# Chlorocebus sabaeus LAMA4 (Laminin subunit alpha 4)

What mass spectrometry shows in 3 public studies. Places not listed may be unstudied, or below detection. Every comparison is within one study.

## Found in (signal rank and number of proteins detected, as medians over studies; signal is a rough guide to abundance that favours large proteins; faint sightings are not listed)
* Vero E6 cells	rank 2200 of 5100 (2 studies, 1000 to 3400)
* Vero E6 cells (Chlorocebus sabaeus with Severe acute respiratory syndrome coronavirus 2)	rank 2400 of 4300 (1 study)
* COS-7 cells	rank 5500 of 7900 (1 study)

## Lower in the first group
* SARS-CoV-2 infection (24 h) vs mock, in Vero E6 African green monkey kidney cells: 2.1× (n=3)